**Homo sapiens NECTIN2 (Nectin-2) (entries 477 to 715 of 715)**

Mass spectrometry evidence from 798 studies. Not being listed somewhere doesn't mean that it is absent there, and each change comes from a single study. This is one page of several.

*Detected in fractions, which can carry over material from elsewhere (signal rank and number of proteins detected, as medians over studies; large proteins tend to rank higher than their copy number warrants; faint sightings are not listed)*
* MDA-MB-231 cells, culture medium [#550 of 2500 (2 studies, 490 to 610)]
* KOPN-8 cells, cell surface [#510 of 2100 (1 study)]
* HEK293T cells, extracellular vesicles [#510 of 2100 (3 studies, 470 to 530)]
* lung adenocarcinoma cell lines, membranes [#520 of 2200 (1 study)]
* virions (Zaire ebolavirus with Homo sapiens) [#660 of 3300 (1 study)]
* LAPC-4 cells, extracellular vesicles [#860 of 5600 (1 study)]
* K562 cells, mitochondria insoluble fraction [#590 of 2700 (1 study)]
* NBL-S cells, plasma membrane [#810 of 4800 (1 study)]
* MDA-MB-231 cells, extracellular vesicles [#490 of 1800 (3 studies, 340 to 550)]
* SH-SY5Y cells, plasma membrane [#820 of 4600 (1 study)]
* HEK293 cells, mitochondria [#880 of 5200 (2 studies, 810 to 940)]
* HUVEC, culture medium [#680 of 3100 (1 study)]
* HEK293T cells, lysosomes [#630 of 2600 (1 study)]
* RKO cells, culture medium [#590 of 2200 (1 study)]
* COLO 205 cells, extracellular vesicles [#580 of 2100 (1 study)]
* SK-N-AS cells, plasma membrane [#830 of 4400 (1 study)]
* NB-EBC1 cells, plasma membrane [#960 of 5000 (1 study)]
* ASC52telo cells, extracellular vesicles [#830 of 3700 (1 study)]
* U2OS cells, mitochondrial membranes [#850 of 3600 (1 study)]
* HCT116 cells, culture medium [#720 of 2400 (2 studies, 710 to 730)]
* HCT116 cells, membranes [#910 of 3800 (1 study)]
* SHEP21N cells, membranes [#850 of 3200 (1 study)]
* umbilical vein endothelial cells, mitochondria [#830 of 2900 (1 study)]
* cerebral cortex, microvessels [#1200 of 6100 (1 study)]
* SK-N-BE(2)-C cells, plasma membrane [#1200 of 4900 (1 study)]
* vascular smooth muscle cells, extracellular vesicles [#1100 of 3900 (1 study)]
* amniotic fluid, extracellular vesicles [#1100 of 4100 (2 studies, 810 to 1400)]

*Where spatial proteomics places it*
* plasma membrane [U2OS cells, Flp-In 293 cells, fibroblasts, HEK293 cells, SGBS preadipocytes, CFBE41o- cells, A549 cells]

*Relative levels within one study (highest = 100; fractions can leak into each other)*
* bone cancer cell lines 100, biliary tract cancer cell lines 91, endometrium cancer cell lines 71, central nervous system cancer cell lines 68, down to haematopoietic and lymphoid cancer cell lines 22
* HBMEC/ciB cells plasma membrane 100, hCMEC/D3 cells plasma membrane 67, HBMEC/ciB cells crude membranes 54, hCMEC/D3 cells crude membranes 34
* CAL-51 cells 100, HCC1143 cells 88, HCC1419 cells 84, HCC38 cells 76, down to SUM149PT cells 52
* SUM185PE cells 100, MDA-MB-468 cells 80, MDA-MB-231 cells 79, HCC1937 cells 78, down to HCC2157 cells 33
* TOM-1 cells cell surface 100, SUP-B15 cells cell surface 97, REH cells cell surface 50, RS4;11 cells cell surface 48, down to EBV B lymphoblastoid cells cell surface 1
* UT-7 cells 100, KG-1a cells 88, SET-2 cells 52, MOLM-13 cells 40, down to SIG-M5 cells 4
* RPMI-7951 cells 100, A375 cells 49, SH-4 cells 46, SK-MEL-3 cells 27, down to G-361 cells 24
* SUP-B15 cells 100, RCH-ACV cells 58, COG-LL-319h cells 51, MHH-CALL-2 cells 51, down to MN-60 cells 7
* SU.86.86 cells 100, COR-L24 cells 59, KYSE-270 cells 44, TT cells 35
* Caco-2 cells membranes 100, PNT2 cells membranes 38, SK-BR-3 cells membranes 32
* fractions of trophectoderm stem cells: extracellular vesicles 100, whole 19, nanovesicles 18
* CAL-33 cells 100, HEK293T cells 68, SK-N-AS cells 27, Jurkat cells 9
* U2OS cells 100, RPE1 cells 65, HCT116 cells 44, HEK293T cells 31
* SNU-182 cells 100, Huh7 cells 69, Hep3B cells 49, HuH-6 cells 48, down to HuH-1 cells 17
* LPS141 cells 100, K562 cells 53, A431 cells 53, MCF7 cells 52, down to SK-MEL-2 cells 15
* HPAC cells 100, SW1990 cells 59, MIA PaCa-2 cells 55, PANC-1 cells 50, down to AsPC-1 cells 23
* SNU-182 cells 100, Huh7 cells 70, Hep3B cells 49, Huh-6 cells 48, down to HuH-1 cells 17
* GIN31 cells 100, astrocytes 84, GIN28 cells 40, GIN8 cells 28
* KURAMOCHI cells 100, SK-OV-3 cells 44, CaOV3 cells 41, A2780 cells 39, down to OVSAHO cells 19
* fractions of neural stem cells: nucleus 100, whole 57, cytosol 35
* MOLM-16 cells 100, K562 cells 72, NOMO-1 cells 20
* fractions of MDA-MB-231 cells: motile vesicles 100, blebbisomes 78, large extracellular vesicles 66, small extracellular vesicles 49

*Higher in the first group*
* human A375 melanoma cells; vemurafenib (24 h) vs untreated: 1.6x (n=3)
* BRAF-inhibitor-resistant human A375R melanoma cells selected with PLX4032 vs human A375 melanoma cells; BRAF-inhibitor-resistant A375R vs parental A375, both DMSO-treated: quantified only in A375R DMSO (n=4)
* human A549 lung epithelial cells carrying an ISG15-promoter Renilla reporter (AIR cells); IFN-beta deltaS13 10x vs mock: 1.8x (n=3)
* human BT-549 breast cancer cells vs human MCF-10A breast epithelial cells; BT-549 triple-negative breast cancer cells vs non-tumorigenic MCF-10A cells: 7.7x (n=9)
* human C3A hepatocellular carcinoma cells; 3D culture vs 2D culture: 1.5x (n=3)
* brain microvessels isolated from post-mortem human cortex; development group (neonates and infants) vs children and adults: 1.8x (n=10)
* 10-week cortical organoids differentiated from human induced pluripotent stem cells vs human induced pluripotent stem cells (UCLiOO017-A-1 line); cortical organoids (IDMA medium) vs undifferentiated iPSCs: 1.7x (n=3)
* human cultured cell line; 17-AAG vs DMSO, in wild-type cells: 1.7x (n=3)
* embryoid bodies differentiated from human hi12 iPSCs vs human hi12 induced pluripotent stem cells; embryoid bodies vs iPSCs: 1.3x (n=3)
* embryoid bodies differentiated from human H9 embryonic stem cells vs human H9 embryonic stem cells; embryoid body differentiation vs undifferentiated stem cells: 1.3x (n=3)
* frontal cortex tissue homogenates from human donors; cerebral amyloid angiopathy vs non-demented controls (Braak 0-3): 1.6x (n=5)
* human Hap1 cells; chloroquine vs untreated: 1.7x (n=2)
* human Hap1 cells; chloroquine vs untreated, both DDI2 knockout: 1.9x (n=2)
* human HCC827 lung adenocarcinoma cells; gefitinib-resistant HCC827/GR vs parental HCC827: 4.2x (n=3)
* human HEK293T cells; DMAC1 knockout vs wild type: 1.6x (n=3)
* human HEK293T cells; MG132 vs DMSO in complete medium: 2.3x (n=4)
* human HEK293T cells; MG132 vs DMSO in cysteine-free medium: 1.9x (n=4)
* lysosomes purified from human HEK293T cells; LYSET knockout vs wild type: 3.7x (n=3)
* human HFFF-TERT fibroblasts; MG132 (from 2 h after infection) vs no MG132, in vaccinia virus infection at 12 h: 1.3x (n=3)
* human iPSC-derived NGN2-induced glial-free excitatory neurons (igNeurons) differentiated from iPSCs; day 40 neurons vs undifferentiated iPSCs: 2.5x (n=3)
* macrophages differentiated from human induced pluripotent stem cells; IFNγ plus LPS (48 h) vs untreated: 1.9x (n=3)
* macrophages differentiated from human induced pluripotent stem cells; IFNγ plus LPS vs IL-4 (48 h): 1.8x (n=3)
* human iPSC-derived macrophages (KOLF2 line) differentiated in culture; LPS (24 h) vs unstimulated: 1.7x (n=3)
* human NGN3-inducible iPSC-derived neurons (NGN3m line) differentiated in culture; day 5 vs day 3 of doxycycline-induced NGN3 differentiation: 1.9x (n=3)
* human Ff-I01 iPSCs differentiated into hepatocyte-like cells in 2D culture; day 4 of differentiation vs day 0 iPSCs: 2.2x (n=2)
* human Ff-I01 iPSCs differentiated into hepatocyte-like cells in 2D culture; day 7 of differentiation vs day 0 iPSCs: 3x (n=3)
* human Ff-I01 iPSCs differentiated into hepatocyte-like cells in 2D culture; day 9 of differentiation vs day 0 iPSCs: 2.6x (n=3)
* human Ff-I01 iPSCs differentiated into hepatocyte-like cells in 2D culture; day 11 of differentiation vs day 0 iPSCs: 3x (n=3); this study has 3 more such comparisons
* human K029A melanoma cells; chronic BRAF-inhibitor resistant vs parental, both DMSO-treated: 2.6x (n=3)
* lysosomes isolated by Lyso-IP from human K562 CRISPRi cells (total lysosomal extract); ATP6V1E1 knockdown vs non-targeting control: 2.4x (n=3)
* human MCF7 breast cancer cells; long-term estrogen-deprived (LTED) vs parental, both serum-starved and unstimulated: 1.8x (n=3)
* human MCF7 breast cancer cells; long-term estrogen-deprived (LTED) cells in their own estrogen-free medium vs parental cells in normal medium: 2x (n=3)
* human MCF7 breast cancer cells; long-term estrogen deprivation vs parental regular medium: 1.7x (n=3)
* human MDA-MB-231 breast cancer cells vs human MCF-10A breast epithelial cells; MDA-MB-231 triple-negative breast cancer cells vs non-tumorigenic MCF-10A cells: 7.8x (n=9)
* human MIA PaCa-2 pancreatic cancer cells; JPH203 plus MK-2206 vs JPH203 alone: 1.4x (n=3)
* human MiaPaCa-2 pancreatic cancer cells; WEHI-092 (10 µM, 24 h) vs DMSO: 1.6x (n=5)
* cell surface-enriched proteins from primary human pan-monocytes cultured overnight; IFNα2a vs untreated: 1.7x (n=2)
* in vitro polarized macrophages derived from blood monocytes of healthy donors; M1 polarization (LPS + IFN-gamma) vs M2 polarization (IL-4 + IL-13): 3.1x (n=3)
* human ReNcell neural stem cells differentiated into neurons; day 3 vs day 0 of neuronal induction, 2D culture: 1.7x (n=2)
* human ReNcell neural stem cells differentiated into neurons; day 8 vs day 0 of neuronal induction, 2D culture: 1.5x (n=2)
* human ReNcell neural stem cells differentiated into neurons; day 18 vs day 0 of neuronal induction, 2D culture: 1.6x (n=2)
* human SH-SY5Y neuroblastoma cells; FT671 vs DMSO, undifferentiated: 3.9x (n=3)
* human SK-N-BE2 neuroblastoma cells expressing Cas9; MPP8 knockout vs non-targeting control: quantified only in MPP8 knockout (n=3)
* human pluripotent stem cells differentiating into cerebral organoids; 4 days vs 0 min of differentiation: 1.4x (n=4)
* human SU-DHL-6 diffuse large B cell lymphoma cells; EZH2 inhibitor vs DMSO: 3.2x (n=4)
* human SU-DHL-6 diffuse large B cell lymphoma cells; DOT1L inhibitor plus EZH2 inhibitor vs DMSO: 2.8x (n=4)
* culture supernatant of human THP-1 cells; TNF plus cycloheximide (4 h) vs before treatment: quantified only in 4 h (n=4)
* PMA-differentiated human THP-1 macrophages; M2-like polarization (IL-4 + IL-13) vs M0 macrophages: 1.5x (n=3)
* chromatin fraction of human U2OS cells; H2O2 (60 min) vs untreated: 1.7x (n=4)
* urine of people in living kidney transplantation; recipients 4 weeks after transplantation vs donors before transplantation: 1.6x (n=23)
* urine of people in living kidney transplantation; recipients 1 year after transplantation vs donors before transplantation: 2.6x (n=4)
* human VCaP prostate cancer cells after 2 days in hormone-deprived medium; 1 nM R1881 for 14 h vs DMSO: 1.9x (n=3)
* human VCaP prostate cancer cells after 2 days in hormone-deprived medium; 1 nM R1881 for 28 h vs DMSO: 2.6x (n=3)

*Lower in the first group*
* human 22Rv1 prostate cancer cells vs human RWPE-1 benign prostate epithelial cells; 22Rv1 prostate cancer cells vs benign RWPE-1 cells, both in MEM: 1.6x (n=3)
* human A375 melanoma cells; riboflavin-deficient vs 1 µM riboflavin medium, 144 h: 1.5x (n=5)
* human A549 lung carcinoma cells (lysate); actinomycin D + nutlin-3a vs untreated: 2.6x (n=3)
* amniotic fluid supernatant from human fetal pregnancies; myelomeningocele vs healthy fetuses: 1.8x (n=18)
* high-abundance-protein-depleted serum from adult humans; COVID-19 patients vs healthy controls: 1.5x (n=7)
* brain organoids derived from human induced pluripotent stem cells; prototypic OROV BeAn infection vs mock: 1.6x (n=3)
* cerebrospinal fluid from human patients; subarachnoid hemorrhage vs control: 2.3x (n=4)
* conditioned medium of human H1299 leader subpopulation cells vs conditioned medium of human H1299 follower subpopulation cells; leader vs follower subpopulation: 3.6x (n=4)
* human neocortex-derived neuroepithelial stem cell cultures; 30 days of differentiation vs undifferentiated stem cells: 3.2x (n=3)
* human neocortex-derived neuroepithelial stem cell cultures; 60 days of differentiation vs undifferentiated stem cells: 2.4x (n=3)
* human neocortex-derived neuroepithelial stem cell cultures; 90 days of differentiation vs undifferentiated stem cells: 2.5x (n=3)
* human neocortex-derived neuroepithelial stem cell cultures; 120 days of differentiation vs undifferentiated stem cells: 1.8x (n=2)
* human EW-3 Ewing sarcoma cells with doxycycline-inducible EWSR1-ERG shRNA; doxycycline-induced EWSR1-ERG knockdown vs untreated: 1.6x (n=3)
* hepatic progenitor cells (day 9 of differentiation) derived from human embryonic stem cells; HNF4A DNA-binding domain deletion vs wild type, at day 9: 1.5x (n=4)
* immature hepatocytes (day 16 of differentiation) derived from human embryonic stem cells; HNF4A DNA-binding domain deletion vs wild type, at day 16: 1.6x (n=4)
* human HFFF-TERT fibroblasts, cell-surface glycoprotein enrichment; vaccinia virus infection (18 h) vs mock: 1.5x (n=2)
* human Huh7 hepatoma cells; MERS-CoV infection (24 h) vs mock: 1.4x (n=3)
* H9 human embryonic stem cells differentiating into induced neurons by NGN2 induction; day 6 vs day 0 of neuronal differentiation: 1.4x (n=2)
* H9 human embryonic stem cells differentiating into induced neurons by NGN2 induction; day 8 vs day 0 of neuronal differentiation: 1.3x (n=2)
* H9 human embryonic stem cells differentiating into induced neurons by NGN2 induction; day 10 vs day 0 of neuronal differentiation: 1.5x (n=2)
* H9 human embryonic stem cells differentiating into induced neurons by NGN2 induction; day 12 vs day 0 of neuronal differentiation: 1.7x (n=2)
* human iPSC-derived cardiomyocytes; day 60 vs day 5 of maturation, cTnC D65A mutant: 15x (n=3)
* human NGN3-inducible iPSC-derived neurons (NGN3m line) differentiated in culture; day 1 vs day 0 of doxycycline-induced NGN3 differentiation: 1.9x (n=3)
* human JMSU1 bladder cancer cells; erdafitinib-resistant vs parental: 1.8x (n=3)
* kidney organoids differentiated from human induced pluripotent stem cells; day 34 vs day 22 of differentiation: 1.8x (n=3)
* culture medium of human kidney PDGFRβ+ mesenchymal cells; TGF-β1 (72 h) vs untreated: 1.4x (n=3)
* human LNCaP cells; compound T (48 h) vs DMSO: 1.8x (n=3)
* lung tissue of non-small cell lung cancer patients; lung tumor vs normal tumor-adjacent tissue: 1.6x (n=25)
* human MDA-MB-231 breast cancer cells; wild-type CXCR4 overexpression vs control: 1.7x (n=3)
* human MOLM-14 acute myeloid leukemia cells; 100 nM crenolanib vs DMSO control: 1.6x (n=3)
* human MOLM-14 acute myeloid leukemia cells; crenolanib plus HPI-1 combination vs DMSO control: 1.3x (n=3)
* extracellular vesicles secreted by human MOLM-14 acute myeloid leukemia cells; 10 nM crenolanib plus 50 nM HPI-1 vs DMSO control: 1.3x (n=3)
* primary human monocyte-derived macrophages differentiated in vitro from blood CD14+ monocytes; M2a (M-CSF, then IL-4 and IL-13) vs M1 (GM-CSF, then LPS and IFN-γ): 4.7x (n=4)
* monocyte-derived myeloid cells from healthy human blood donors; CAF-induced MDSC vs immature dendritic cells: 1.6x (n=3)
* primary human myotubes differentiated in culture from skeletal muscle myoblasts in serum-free medium; IGF1 supplementation vs none, day 8 of differentiation: 1.7x (n=4)
* primary human myotubes differentiated in culture from skeletal muscle myoblasts in serum-free medium; IGF1 supplementation vs none, day 9 of differentiation: 1.7x (n=4)
* primary human myotubes differentiated in culture from skeletal muscle myoblasts in serum-free medium; IGF1 supplementation vs none, day 10 of differentiation: 1.5x (n=4)
* primary human myotubes differentiated in culture from skeletal muscle myoblasts in serum-free medium; day 10 vs day 1 of differentiation, with IGF1: 1.5x (n=4)
* conditioned medium of human pancreatic stellate cells; crenolanib vs PDGFB: 1.5x (n=3)
* human RD embryonal rhabdomyosarcoma cells; STAU1 knockdown vs control: 2.4x (n=3)
* human RWPE-1 benign prostate epithelial cells; KSFM vs MEM culture medium in RWPE-1 cells: 1.8x (n=3)
* in vitro differentiated human SGBS adipocytes; 10 µM TBBPS vs DMSO (8 days): 1.5x (n=4)
* PMA-differentiated human THP-1 macrophages vs human THP-1 cells; PMA-differentiated M0 macrophages vs undifferentiated THP-1 monocytes: 3x (n=3)
* human U-2 OS osteosarcoma cells; 32 °C vs 37 °C in CPSF6 knockdown cells: 1.5x (n=4)
* urine of adult people; CKD stage 5 vs healthy controls: 3.8x (n=6)

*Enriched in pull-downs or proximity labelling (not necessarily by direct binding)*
* streptavidin pull-downs from human A2780 ovarian cancer cells expressing mycBirA*; mycBirA*-Rab11a vs mycBirA* alone: quantified only in Rab11a (n=4)
* streptavidin pull-downs from human A2780 ovarian cancer cells expressing mycBirA*; mycBirA*-Rab25 vs mycBirA* alone: quantified only in Rab25 (n=4)
* PhastID proximity-labeling streptavidin pull-downs from human A549 cells; wild-type KRAS PhastID pull-down vs no-bait control: 32x (n=3)
* PhastID proximity-labeling streptavidin pull-downs from human A549 cells; KRAS G12C PhastID pull-down vs no-bait control: 36x (n=3)
* PhastID proximity-labeling streptavidin pull-downs from human A549 cells; KRAS G12D PhastID pull-down vs no-bait control: 29x (n=3)
* PhastID proximity-labeling streptavidin pull-downs from human A549 cells; KRAS G12V PhastID pull-down vs no-bait control: 21x (n=3)
* streptavidin pull-downs of biotinylated proteins from CD9-knockout human A549 lung epithelial cells; CD9-TurboID vs cytosolic TurboID, 30 min biotin: 62x (n=3)
* streptavidin pull-downs of biotinylated proteins from CD9-knockout human A549 lung epithelial cells; CD9-TurboID vs cytosolic TurboID, 60 min biotin: 96x (n=3)
* streptavidin pull-downs of biotinylated proteins from CD9-knockout human A549 lung epithelial cells; CD9-TurboID vs cytosolic TurboID, 240 min biotin: 73x (n=3)
* surface-biotinylated proteins from immortalized human astrocyte cell line; biotin-labelled surface pull-down vs no-biotin control: quantified only in Astro biotin (n=3)
* streptavidin pull-downs of surface proximity-biotinylated proteins from human BLM melanoma cells; anti-PD-L1 proximity biotinylation pull-down vs IgG1 isotype control: 5.6x (n=3)
* streptavidin pull-downs from sucrose-gradient fractions of human cells expressing MyrPalm-BirA*; biotin vs no biotin in MyrPalm-BirA* cells: quantified only in MyrPalm plus biotin (n=3)
* streptavidin pull-downs from sucrose-gradient fractions of human cells expressing MyrPalm-BirA* vs streptavidin pull-downs from sucrose-gradient fractions of human cells expressing BirA*; MyrPalm-BirA* with biotin vs non-targeted BirA*: quantified only in MyrPalm plus biotin (n=2)
* avidin pull-downs from cultured human epithelial cells surface-labelled on ice; furan-biotin BF with NBS oxidation vs DMSO only: quantified only in BF + NBS (n=3)
* BirA*-FLAG bait BioID streptavidin pull-downs from human Flp-In T-REx 293 cells; Kir2.1 wild-type BioID vs transmembrane control BioID: 6.3x (n=3)
* streptavidin pull-downs from human Flp-In T-REx HEK293 cells expressing BirA* fusion proteins, treated with tetracycline and biotin; EPHB6-BirA*-FLAG pull-down vs YFP-BirA*-FLAG control: quantified only in EPHB6 bait (n=3)
* streptavidin pull-downs of APEX2-biotinylated proteins from human HEK293 Flp-In cells; DOR-APEX2 pull-down vs cytoplasmic GFP-APEX2 pull-down, both with non-targeting siRNA: 2x (n=3)
* streptavidin pull-downs of miniTurbo proximity labelling in human Flp-In T-REx 293 cells; LYN-miniTurbo pull-down vs GFP-miniTurbo, both DMSO: 8.2x (n=3)
* streptavidin pull-downs of biotinylated proteins from human Flp-In T-REx 293 cells expressing TurboID fusions; TurboID-TMEM192 vs cytosolic TurboID-NES, both after starvation and replenishment: quantified only in TMEM192 replenished (n=3)
* cell surface of human 293T cells; biotinylated glycoproteins vs non-biotinylated background, parental cells: 410x (n=4)
* cell surface of human 293T cells; biotinylated glycoproteins vs non-biotinylated background, TECPR2 mutant cells: 650x (n=4)
* streptavidin pull-downs from human HEK293T cells; miniTurbo-CSNK1G1 (30 min biotin) vs miniTurbo-V5 alone (60 min biotin): quantified only in CK1γ1 bait (n=3)
* streptavidin pull-downs from human HEK293T cells; miniTurbo-CSNK1G2 (30 min biotin) vs miniTurbo-V5 alone (60 min biotin): quantified only in CK1γ2 bait (n=3)
* streptavidin pull-downs from human HEK293T cells; miniTurbo-CSNK1G3 (30 min biotin) vs miniTurbo-V5 alone (60 min biotin): quantified only in CK1γ3 bait (n=3)
* streptavidin pull-downs of APEX2-labelled proteins from human HEK293T cells expressing APEX2 fusion constructs; wild-type ZFP36L1-APEX2 pull-down vs GFP-APEX2 control: 6.4x (n=3)
* streptavidin pull-downs from human HEK293 T-REx cells expressing BirA*-FLAG fusions, induced with tetracycline and treated with biotin; EPHA2-BirA*-FLAG BioID vs YFP-BirA*-FLAG control: quantified only in EPHA2 BioID (n=3)
* streptavidin pull-downs of miniTurbo proximity labelling in human KBM7 cells; BLK-miniTurbo pull-down vs GFP-miniTurbo, both DMSO: 2.3x (n=3)
* streptavidin pull-downs of cell-surface proximity-labelled human MEL562 melanoma cells; TLR7 probe vs IgG control: 17x (n=3)
* streptavidin pull-downs of biotinylated proteins from human MRC-5/hTERT lung fibroblasts expressing TurboID fusions; TYK2-TurboID vs TurboID-GFP-NES, no IFN-α2: 8.6x (n=3)
* streptavidin pull-downs of biotinylated proteins from human MRC-5/hTERT lung fibroblasts expressing TurboID fusions; TYK2-TurboID vs TurboID-GFP-NES, both with IFN-α2 for 20 min: 6.1x (n=3)
* streptavidin pull-downs of biotinylated proteins from human MRC-5/hTERT lung fibroblasts expressing TurboID fusions; TYK2-TurboID vs TurboID-GFP-NES, both with IFN-α2 for 120 min: 6.6x (n=3)
* surface-biotinylated proteins from human NCH82 glioblastoma cells; biotin-labelled surface pull-down vs no-biotin control: quantified only in NCH82 biotin (n=3)
* streptavidin pull-downs of newly synthesized extracellular matrix proteins from human NCI-H358 lung carcinoma cells grown in decellularized rat lung scaffolds; Ac4GalNAz-labelled pull-down vs vehicle (DMSO) pull-down: 3.6x (n=3)
* streptavidin pull-downs from a human pancreatic cell line (KP4, Suit-2 or h6c7) expressing BirA* constructs; BirA*-KRasG12V pull-down vs BirA* alone, cells on plastic dishes: quantified only in KRas plastic (n=3)
* streptavidin pull-downs from patient-derived glioblastoma culture U3047MG; endocytosed biotinylated capture vs control capture, hypoxia: 29x (n=3)
* streptavidin pull-downs from patient-derived glioblastoma culture U3017MG; surface-biotinylated capture vs control capture, hypoxia: 69x (n=3)
* streptavidin pull-downs from patient-derived glioblastoma culture U3017MG; endocytosed biotinylated capture vs control capture, hypoxia: 22x (n=3)
* NeutrAvidin pull-downs from polarized human T84 cell monolayers on transwell inserts; basolateral biotinylated pull-down vs non-biotinylated background: 13x (n=4)
* surface-biotinylated proteins from human U-87 MG glioblastoma cells; biotin-labelled surface pull-down vs no-biotin control: quantified only in U87 biotin (n=3)
* streptavidin pull-downs from human U87MG glioma cells; surface-biotinylated capture vs control capture, normoxia: quantified only in Surface normoxia (n=3)
* streptavidin pull-downs from human U87MG glioma cells; surface-biotinylated capture vs control capture, hypoxia: quantified only in Surface hypoxia (n=3)
* streptavidin pull-downs from human U87MG glioma cells; endocytosed biotinylated capture vs control capture, normoxia: quantified only in Endocytosed normoxia (n=3)
* streptavidin pull-downs from human U87MG glioma cells; endocytosed biotinylated capture vs control capture, hypoxia: quantified only in Endocytosed hypoxia (n=3)
* streptavidin pull-downs of biotin-phenol-labeled proteins from human UW228 medulloblastoma cells expressing FRS2 fusions; FRS2-APEX2 pull-down vs FRS2-mNeonGreen no-APEX control, in serum-free medium: quantified only in APEX2 serum-free (n=3)

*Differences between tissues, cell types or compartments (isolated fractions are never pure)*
* Homo sapiens; primary adipocytes vs stromal vascular fraction: 1.7x lower (n=7)
* extracellular vesicles isolated by density gradient from postmortem brain tissue of individuals with Alzheimer's disease; density fraction 4 (endo-lysosomal-enriched EVs) vs fraction 1 (plasma membrane-enriched EVs): 1.7x lower (n=8)
* Homo sapiens cardiac progenitor cells extracellular vesicles; P1 subpopulation vs unfractionated bulk sEVs: 3x higher (n=4)
* Homo sapiens cardiac progenitor cells extracellular vesicles; P3 subpopulation vs unfractionated bulk sEVs: 2.5x lower (n=4)
* small extracellular vesicles from human cardiac progenitor cell cultures, SEC-separated; P1 vs P2 subpopulation: 4.1x higher (n=4)
* cortical brain tissue of healthy adult humans; isolated cerebral vessels vs bulk cortical tissue: 9x higher (n=4)
* laser-capture microdissected formalin-fixed lung tissue from humans; fibroblastic foci vs IPF alveoli: 9.3x lower (n=12)
* Homo sapiens; foreskin fibroblasts vs HS980 embryonic stem cells: 1.4x lower (n=3)
* Homo sapiens HBMEC/ciB cells; plasma membrane vs crude membrane in HBMEC/ciB cells: 1.8x higher (n=3)
* Homo sapiens hCMEC/D3 cells; plasma membrane vs crude membrane in hCMEC/D3 cells: 1.9x higher (n=3)
* Homo sapiens; immortalized HCMEC/D3 cells vs primary HBMVEC: 2.5x lower (n=3)
* Homo sapiens; HepG2 cells vs PH5CH hepatocytes: 1.7x lower (n=3)
* Homo sapiens; HT-29 cells vs iPSCs: 1.4x higher (n=3)
* Homo sapiens; Huh-7 Lunet hepatoma cells vs HEK293 cells: 3.7x higher (n=4)
* Homo sapiens; hiPS cells vs HEK293 cells, both carrying inducible KRAB-dCas9: 2.8x higher (n=3)
* Homo sapiens iPSC-derived cortical neurons; neurites vs somata, wild-type ZNF804A: 1.8x higher (n=5)
* Homo sapiens; KURAMOCHI vs OVSAHO cells: 5.4x higher (n=6)
* Homo sapiens; KURAMOCHI vs NIHOVCAR3 cells: 4.1x higher (n=6)
* Homo sapiens; KURAMOCHI vs CAOV3 cells: 2.4x higher (n=6)
* sorted cells of the IDH1-mutant astrocytoma-derived line LGG275 after growth factor withdrawal; CD44-negative GLAST-negative oligodendrocyte-like cells vs CD44-positive GLAST-positive astrocyte-like cells: 1.9x lower (n=3)
* extracellular vesicles from human MDA-MB-231 breast cancer cells; MoVes vs small EVs: 2.1x higher (n=3)
* human neural stem cells; nucleus vs whole cell input: 1.7x higher (n=4)
* human neural stem cells; nucleus vs cytosol: 2.7x higher (n=4)
* Homo sapiens cell surface; RS4;11 B-ALL cells vs EBV B lymphoblastoid cells: 380x higher (n=3)
* Homo sapiens trophectoderm stem cells; extracellular vesicles vs whole cell lysate: 4.5x higher (n=6)

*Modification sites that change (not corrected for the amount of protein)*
* S405 phosphorylation (Q92692): human PANC-1 pancreatic carcinoma cells; vvDD-IL2 vaccinia virus infection vs mock: 1.4x higher (n=4)
* S433 phosphorylation (Q92692): human HaCaT cells; 10% serum (10 min) vs untreated: 1.9x lower (n=4)
* S433 phosphorylation (Q92692): human OVCAR5 ovarian cancer cells; cisplatin for 24 h vs untreated, V5 control cells: 2.7x lower (n=4)
* S445 phosphorylation (Q92692): human ML-1 cells; 10% serum (10 min) vs untreated: 3x lower (n=4)
* S520 phosphorylation (Q92692): human PANC-1 pancreatic carcinoma cells; vvDD-IL2 vaccinia virus infection vs mock: 1.6x higher (n=4)
* S520 phosphorylation (Q92692): human RPE1 epithelial cells; DYRK1B-SFB overexpression (doxycycline, 36 h) vs DYRK1B control line: 1.9x higher (n=2)
* S520 phosphorylation (Q92692): human U251 glioblastoma cells; 10 µM L41 (72 h) vs untreated: 2.1x lower (n=4)
* S522 phosphorylation (Q92692): human PANC-1 pancreatic carcinoma cells; vvDD-IL2 vaccinia virus infection vs mock: 1.4x higher (n=4)
* T410 phosphorylation (Q92692): washed blood platelets from healthy adult volunteers; CRP-XL (10 µg/ml, 5 min) vs resting: 1.3x lower (n=5)
* T410 phosphorylation (Q92692): primary human monocyte-derived macrophages differentiated in vitro from blood CD14+ monocytes; M2a (M-CSF, then IL-4 and IL-13) vs M1 (GM-CSF, then LPS and IFN-γ): 4.5x lower (n=4)
* T410 phosphorylation (Q92692): human RPE-1 retinal pigment epithelial cells; DYRK1A(WT)-SFB overexpression vs parental: 1.6x higher (n=4)
* T410 phosphorylation (Q92692): human RPE-1 retinal pigment epithelial cells; kinase-dead DYRK1A(K188R)-SFB vs wild-type DYRK1A-SFB overexpression: 1.5x lower (n=4)
* T410 phosphorylation (Q92692): differentiated human SGBS adipocytes at day 12 vs human SGBS preadipocytes; differentiated adipocytes (solvent) vs preadipocytes: 1.7x higher (n=4)
* T410 phosphorylation (Q92692): human pluripotent stem cells differentiating into cerebral organoids; 4 days vs 0 min of differentiation: 1.6x higher (n=4)
* T410 phosphorylation (Q92692): human pluripotent stem cells differentiating into cerebral organoids; 8 days vs 0 min of differentiation: 1.5x higher (n=4)
* T459 phosphorylation (Q92692): human A549 cells; HBSS starvation (1 h) vs fed DMEM: 2.5x lower (n=6)
* T459 phosphorylation (Q92692): human DLD-1 cells; 10% serum (10 min) vs untreated: 2.2x lower (n=4)
* T459 phosphorylation (Q92692): human ML-1 cells; 10% serum (10 min) vs untreated: 5.7x lower (n=4)
* T459 phosphorylation (Q92692): human RPE-1 retinal pigment epithelial cells; DYRK1A(WT)-SFB overexpression vs parental: 2.3x higher (n=4)
* T459 phosphorylation (Q92692): human RPE-1 retinal pigment epithelial cells; kinase-dead DYRK1A(K188R)-SFB vs wild-type DYRK1A-SFB overexpression: 2.3x lower (n=4)
* Y406 phosphorylation (Q92692): human BT-474 cells; 10% serum (10 min) vs untreated: 5.2x higher (n=4)
* Y513 phosphotyrosine (Q92692): washed blood platelets from healthy adult volunteers; CRP-XL (10 µg/ml, 5 min) vs resting: 1.6x lower (n=5)